# nup37.L (Nucleoporin Nup37), Xenopus laevis

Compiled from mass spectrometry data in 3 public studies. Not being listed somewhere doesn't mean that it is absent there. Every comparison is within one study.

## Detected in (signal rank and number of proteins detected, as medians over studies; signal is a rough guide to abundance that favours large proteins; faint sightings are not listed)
- oocytes; rank 2700 of 5100 (1 study)

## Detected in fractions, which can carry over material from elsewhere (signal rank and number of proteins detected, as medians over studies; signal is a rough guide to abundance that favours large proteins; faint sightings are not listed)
- egg extract, chromatin; rank 110 of 460 (1 study)

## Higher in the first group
- Ran-L43E and PEG 3350 (lamin assembly conditions) vs buffer only [sucrose gradient fraction 10 of interphase egg extract from Xenopus laevis]: 6.8× (n=3)